Interferon-activable protein 203 (Ifi203) in Mus musculus

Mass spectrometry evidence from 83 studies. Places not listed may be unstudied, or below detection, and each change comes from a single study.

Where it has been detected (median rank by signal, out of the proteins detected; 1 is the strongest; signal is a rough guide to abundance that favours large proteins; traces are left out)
• spleen B cells: no. 800 of 5900 (2 studies, 700 to 900)
• B cells: no. 1100 of 6000 (3 studies, 870 to 1300)
• naive CD8+ T cells: no. 1500 of 4700 (2 studies, 1000 to 1900)
• marginal zone B cells: no. 1600 of 4900 (1 study)
• splenic marginal zone B cells: no. 1600 of 4900 (1 study)
• activated B cells: no. 2000 of 7800 (2 studies, 1700 to 2400)
• naive CD4+ T cells: no. 1400 of 3500 (2 studies, 730 to 2000)
• spinal cord macrophages: no. 2200 of 8400 (1 study)
• CD8+ T cells: no. 2000 of 6600 (9 studies, middle half 1600 to 2800)
• spleen: no. 2200 of 8100 (7 studies, 1700 to 5200)
• bone marrow pro/pre-B cells: no. 1800 of 4200 (1 study)
• glomerular endothelial cells: no. 1700 of 4000 (1 study)
• CD4+ T cells: no. 2300 of 7100 (7 studies, 1100 to 2900)
• small intestine: no. 2300 of 6900 (1 study)
• mesangial cells: no. 1700 of 3500 (1 study)
• T cells: no. 2300 of 6100 (3 studies, 2200 to 5100)
• kidney glomerulus: no. 2800 of 8800 (1 study)
• peritoneal exudate cells: no. 2200 of 4700 (1 study)
• hematopoietic progenitor cells: no. 2800 of 6600 (1 study)
• glomerulus: no. 2800 of 6300 (3 studies, 2600 to 4000)
• bone marrow-derived macrophages: no. 2900 of 6300 (5 studies, 480 to 4600)
• activated CD4+ T cells: no. 2600 of 4600 (2 studies, 2300 to 2800)
• blood progenitor cells: no. 3500 of 8300 (1 study)
• RAW264.7 cells: no. 3100 of 6200 (1 study)
• natural killer cells: no. 2700 of 4600 (2 studies, 2400 to 3000)
• J774A.1 cells: no. 3100 of 5900 (1 study)
• splenic red pulp macrophages: no. 3200 of 6400 (1 study)
• bone marrow monocytes: no. 2700 of 4100 (1 study)
• peritoneal mast cells: no. 2900 of 4700 (1 study)
• γδT17 cells: no. 3300 of 6100 (1 study)
• ML-1 cells: no. 3700 of 7000 (1 study)
• liver sinusoidal endothelial cells: no. 3600 of 6500 (1 study)
• peritoneal macrophages: no. 3800 of 6800 (1 study)
• thymus: no. 4100 of 7900 (2 studies, 3400 to 4800)
• N9 microglia: no. 3700 of 6300 (1 study)
• liver: no. 4000 of 7200 (2 studies, 3700 to 4300)
• glomeruli: no. 4900 of 9700 (1 study)
• preosteoclasts: no. 3800 of 5600 (1 study)
• AML cells: no. 3800 of 5600 (1 study)
• bone marrow inflammatory monocytes: no. 4300 of 6700 (1 study)
• MutuDC cells: no. 4300 of 6400 (1 study)
• IMG microglial cells: no. 5300 of 8100 (1 study)
• lung: no. 5900 of 9700 (1 study)
• embryonic fibroblasts: no. 5400 of 7700 (1 study)

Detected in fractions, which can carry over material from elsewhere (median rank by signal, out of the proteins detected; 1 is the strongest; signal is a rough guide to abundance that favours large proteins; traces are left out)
• induced regulatory T cells, cell surface: no. 570 of 2400 (1 study)

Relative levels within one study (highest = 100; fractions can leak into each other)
• glomerular endothelial cells 100, mesangial cells 93

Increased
• FACS-sorted blood progenitor cells from mice | GATA-2 -77 enhancer mutant vs wild type | 2.7-fold (n=3)
• CD8 T cells sorted from lymph nodes of P14 TCR-transgenic mice after in vitro peptide stimulation | PD184352 (2 uM) vs no inhibitor, both GP33-stimulated for 24 h | 3.1-fold (n=3)
• immortalized adult-derived mouse microglial (IMG) cells | LPS (24 h) vs untreated, in wild type cells | 3.2-fold (n=3)
• immortalized adult-derived mouse microglial (IMG) cells | LPS (24 h) vs untreated, in Kdm5b knockout cells | 2.6-fold (n=3)
• Lin-negative leukemia stem cells sorted from spleens of leukemic mice | Slc6a6 (TauT) knockout vs wild type | 13-fold (n=5)
• liver of mice | CDAHFD vs regular chow | 1.6-fold (n=6)
• liver of male C57BL/6 mice | CCl4 vs olive oil control | 1.3-fold (n=3)
• macrophages differentiated in culture from mouse Hoxb8 progenitors with M-CSF | LPS (100 ng/ml, 24 h) vs untrained | 3.5-fold (n=4)
• macrophages differentiated in culture from mouse Hoxb8 progenitors with M-CSF | poly(I:C) (10 µg/ml, 24 h) vs untrained | 2.8-fold (n=4)
• allograft tumors of mouse melanoma cells grown in C57BL/6 mice | Ndufs4 knockout vs non-targeting control | 1.7-fold (n=4)
• MutuDC dendritic cell line from mouse | CpG vs mock | 2.8-fold (n=3)
• MutuDC dendritic cell line from mouse | bafilomycin A1 vs mock | 1.9-fold (n=3)
• pancreas of mice | cerulein-induced acute pancreatitis vs sham | 2.2-fold (n=6)
• RAW264.7-Dox-Cas9 mouse macrophage cells with Cas9 induced by doxycycline | LPS vs untreated, in ROSA control knockout cells | 3.9-fold (n=3)
• right ventricle of adult mice | chronic hypoxia vs standard chow diet (normoxia) | quantified only in RV hypoxia (n=4)
• spleen of C57BL/6J mice | 4 weeks vs 1 week of age | 4.2-fold (n=10)

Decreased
• primary B cells from mouse lymph nodes, activated in culture | LPS + IL-4 stimulation vs naive | 3.2-fold (n=3)
• primary B cells from mouse lymph nodes | activated vs naive | 3.2-fold (n=3)
• CD19+ B cells sorted from lymph nodes of adult C57BL/6 mice | LPS and IL-4 (24 h) vs naive | 1.8-fold (n=3)
• splenic CD23+ B cells from mice, purified and stimulated in vitro | TLR9 ligand added vs none, in wild-type B cells stimulated with anti-IgM and anti-CD40 | 1.4-fold (n=4)
• splenic CD23+ B cells from mice, purified and stimulated in vitro | TLR9 ligand added vs none, in Rock1 knockout B cells stimulated with anti-IgM and anti-CD40 | 1.4-fold (n=4)
• B cells purified from lymph nodes of adult C57BL/6 mice | anti-CD40 + IL-4 (40 h) vs naive | 2.5-fold (n=3)
• B cells purified from lymph nodes of adult C57BL/6 mice | anti-IgM (40 h) vs naive | 2-fold (n=3)
• B cells purified from lymph nodes of adult C57BL/6 mice | anti-IgM + anti-CD40 (40 h) vs naive | 2.3-fold (n=3)
• B cells purified from lymph nodes of adult C57BL/6 mice | anti-IgM + anti-CD40 + IL-4 (40 h) vs naive | 2.6-fold (n=3)
• B cells purified from lymph nodes of adult C57BL/6 mice | anti-IgM + IL-4 (40 h) vs naive | 2.9-fold (n=3)
• primary CD4+ T cells from mice transduced with an empty vector | CD3/CD28 activation for 24 h vs non-stimulated, empty vector | 2-fold (n=4)
• primary CD4+ T cells from mice transduced with an empty vector | CD3/CD28 activation for 48 h vs non-stimulated, empty vector | 3.7-fold (n=4)
• CD8+ T cells from wild-type mice | CD3/CD28 stimulation for 48 h vs not stimulated, Foxk1 knockout | 2.1-fold (n=4)
• in vitro activated cytotoxic T lymphocytes from mouse, maintained in IL-2 | Usp30 knockout vs wild type, both restimulated with anti-CD3 for 4.5 h | quantified only in WT TCR 4.5 h (n=4)
• in vitro activated cytotoxic T lymphocytes from mouse, maintained in IL-2 | cycloheximide vs none, during 4.5 h anti-CD3 restimulation, wild type | quantified only in WT TCR 4.5 h (n=4)
• Hoxb8-immortalized myeloid progenitors from C57BL/6 mice differentiated into macrophages in culture | CCDC134 knockout vs control sgRen | 1.8-fold (n=4)
• naive CD4+ T cells purified from spleens of mice | 24 h activation with anti-CD3/CD28 vs resting, young mice | 2.8-fold (n=3)
• murine T cells | hypoxia vs normoxia, wild type | 1.8-fold (n=4)

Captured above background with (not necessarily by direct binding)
• anti-HA pull-downs from mouse B3 pre-B cells | HA-IKZF1 wild-type pull-down vs control cells pull-down | 11-fold (n=3)
• BCR-ABL1 transformed mouse pre-B leukemia cells expressing Ikzf1 and Ikzf3 (non-targeting control CRISPR), anti-beta-catenin pull-downs vs BCR-ABL1 transformed mouse pre-B leukemia cells expressing Ikzf1 and Ikzf3 (non-targeting control CRISPR), anti-IgG control pull-downs | anti-beta-catenin pull-down vs IgG control pull-down, in wild-type cells | quantified only in WT beta-catenin IP (n=3)

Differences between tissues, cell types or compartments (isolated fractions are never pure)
• Mus musculus | podocytes vs endothelial cells | quantified only in endothelial (n=5)